== ERI1 exoribonuclease family member 3 (Eri3), Rattus norvegicus ==

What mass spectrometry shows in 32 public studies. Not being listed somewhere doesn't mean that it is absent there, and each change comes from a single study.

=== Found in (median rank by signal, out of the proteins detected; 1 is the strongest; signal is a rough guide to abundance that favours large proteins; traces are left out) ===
* cerebral cortex: #1300 of 3900 (1 study)
* medial prefrontal cortex: #1400 of 4500 (1 study)
* INS-1E cells: #2200 of 10000 (1 study)
* frontal cortex: #1900 of 5800 (2 studies, 1800 to 2000)
* hippocampus: #1800 of 4800 (7 studies, 1000 to 3400)
* spinal cord: #2100 of 6700 (2 studies, 670 to 3500)
* brain: #1800 of 3900 (3 studies, 1400 to 2100)
* medial amygdala: #2000 of 4500 (1 study)
* nucleus accumbens: #2300 of 5900 (2 studies, 1200 to 3400)
* cortical neurons: #2100 of 4700 (1 study)
* PC12 cells: #2000 of 3900 (1 study)
* ovary: #1600 of 2400 (1 study)
* neocortex: #1900 of 3300 (1 study)
* bone marrow mesenchymal stromal cells: #3100 of 7300 (1 study)
* testis: #2700 of 5600 (1 study)
* cardiomyocytes: #2700 of 5500 (1 study)
* kidney: #3500 of 7600 (2 studies, 2800 to 4100)
* heart left ventricle: #2600 of 3900 (1 study)
* right ventricle: #3100 of 5300 (1 study)
* heart: #3200 of 5500 (4 studies, 2300 to 4300)
* neurointermediate lobe of pituitary: #3700 of 7400 (2 studies, 3100 to 4300)
* right atrium: #3300 of 5700 (1 study)
* left atrium: #3300 of 5600 (1 study)
* left ventricle: #3200 of 5400 (1 study)

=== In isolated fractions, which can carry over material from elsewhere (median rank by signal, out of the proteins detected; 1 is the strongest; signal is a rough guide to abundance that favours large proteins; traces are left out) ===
* INS-1E cells, cytoplasm: #1500 of 6800 (1 study)
* frontal cortex, synaptosomes: #1900 of 6700 (1 study)
* INS-1E cells, nucleus: #2700 of 9300 (1 study)

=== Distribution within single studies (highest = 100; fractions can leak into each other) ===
* skeletal muscle 100, testis 59, lung 23, kidney 18
* fractions of INS-1E cells: cytoplasm 100, whole 56, nucleus 39, membranes 25

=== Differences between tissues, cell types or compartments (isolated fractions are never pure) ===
* Rattus norvegicus INS-1E cells; membrane fraction vs total lysate: 2.7× lower (n=3)
* Rattus norvegicus; leg muscle vs kidney: 5.9× higher (n=4)
* Rattus norvegicus; testis vs kidney: 3.3× higher (n=4)